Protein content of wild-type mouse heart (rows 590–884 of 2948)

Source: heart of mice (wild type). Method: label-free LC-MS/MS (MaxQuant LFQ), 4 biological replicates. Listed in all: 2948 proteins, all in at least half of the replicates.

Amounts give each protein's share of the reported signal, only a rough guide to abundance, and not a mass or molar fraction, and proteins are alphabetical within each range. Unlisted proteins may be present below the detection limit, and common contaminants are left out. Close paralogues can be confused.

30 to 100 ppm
  Abcb8
  Acaa1a/Acaa1b
  Aco1
  Acp6
  Acsf3
  Acta1
  Actn1
  Actr1a
  Afg1l
  Ak4
  Akr1a1
  Ank2
  Anxa1
  Anxa11
  Anxa3
  Anxa7
  Ap1b1
  Ap2a2
  Apeh
  Apobec2
  Asrgl1
  Atad1
  Atad3a
  Atic
  Atox1
  Atp6v1a
  Auh
  Bckdhb
  Bola3
  Calu
  Camk2b
  Camk2d
  Cap2
  Capn2
  Capns1
  Capzb
  Cbr4
  Ccdc90b
  Cct4
  Cct6a
  Cct7
  Cdh2
  Chchd2
  Cisd3
  Ckap4
  Cluh
  Cmya5
  Cndp2
  Col4a1
  Cops4
  Coq3
  Coq5
  Cox20
  Crip1
  Cse1l
  Ctnna3
  Ctps1
  D2hgdh
  Dars1
  Dcn
  Dctn2
  Ddb1
  Ddx39b
  Dglucy
  Dnaja2
  Dnajc11
  Dnpep
  Dsg2
  Dst
  Dusp3
  Echdc2
  Eef1b
  Eif3a
  Eif4a1
  Elob
  Emilin1
  Fabp5
  Fam210a
  Fbn1
  Fech
  Fhl1
  Fundc2
  Ganab
  Gars1
  Gart
  Gc
  Gcdh
  Glrx
  Glrx3
  Gpd1l
  Gpx3
  Gsn
  Gsr
  Gstm5
  Gstz1
  H1-4
  Hdhd2
  Hnrnpa1
  Hnrnpab
  Hnrnpd
  Hnrnpf
  Hnrnpl
  Hnrnpm
  Hnrnpu
  Hsd17b4
  Hsd17b8
  Hspb2
  Igha
  Ilk
  Ipo5
  Isoc2a
  Itgb1
  Itih1
  Kif5b
  Klhl41
  Kyat1
  Kyat3
  L2hgdh
  Lnpep
  Lpl
  Lyrm4
  Macf1
  Macroh2a1
  Mapre2
  Mcee
  Mdp1
  Mecr
  Mfn1
  Mgll
  Mgst3
  Mlycd
  Mrpl12
  Msrb2
  Mybpc2
  Myl6
  Mylk3
  Myo1c
  Myot
  Nap1l4
  Naxd
  Naxe
  Nceh1
  Ndufa1
  Nexn
  Nfu1
  Nit2
  Nqo2
  Nrap
  Nsfl1c
  Nutf2
  Ociad1
  Ola1
  Otub1
  Pafah1b1
  Pdcd6ip
  Pdia6
  Pdlim1
  Pdp1
  Pdpr
  Perm1
  Pfkl
  Pgd
  Pgls
  Pgm5
  Pgp
  Phkg1
  Plg
  Pmpca
  Pnp
  Ppa1
  Ppp1cb
  Ppp1r12b
  Ppp1r3a
  Ppp1r7
  Ppp2ca
  Ppt1
  Prdx4
  Prep
  Prps1
  Prxl2b
  Psap
  Psma3
  Psma4
  Psma5
  Psma6
  Psma7
  Psmb1
  Psmb2
  Psmb3
  Psmb5
  Psmb7
  Psmc3
  Psmc4
  Psmc5
  Psmc6
  Psmd1
  Psmd12
  Psmd13
  Psmd3
  Psmd6
  Psmd7
  Psme1
  Ptcd3
  Ptges2
  Ptgr2
  Ptgr3
  Qars1
  Rab10
  Rab11b
  Rab14
  Rab2a/Rab2b
  Rab6a/Rab6b
  Rab7a
  Rac1/Rac3
  Rap1a
  Rars1
  Rdx
  Rmdn1
  Rnh1
  Rpl10/Rpl10l
  Rpl14
  Rpl15
  Rpl17
  Rpl18
  Rpl19
  Rpl21
  Rpl26
  Rpl27
  Rpl28
  Rpl29
  Rpl30
  Rpl32
  Rpl3l
  Rpl8
  Rps10
  Rps12
  Rps13
  Rps14
  Rps15a
  Rps16
  Rps18
  Rps19
  Rps2
  Rps23
  Rps25
  Rps5
  Rps6
  Rps8
  Rps9
  Rras
  Rtn2
  Sar1a
  Sccpdh
  Sdr39u1
  Serbp1
  Serpinc1
  Serpinh1
  Sgca
  Sh3bgr
  Sirt5
  Slc25a42
  Slc4a1
  Snta1
  Sod1
  Sptb
  Sqor
  St13
  Suox
  Syncrip
  Synj2bp
  Synpo2
  Synpo2l
  Taco1
  Tagln
  Tagln2
  Timm13
  Timm8a1
  Tmem143
  Tnnc2
  Tns1
  Tomm70
  Tsfm
  Tubb5
  Txlnb
  Ube2l3
  Ube2n
  Uchl3/Uchl4
  Usp14
  Vapa
  Vps29
  Wars1
  Xdh
  Ybx3
  Ywhah
  Zw10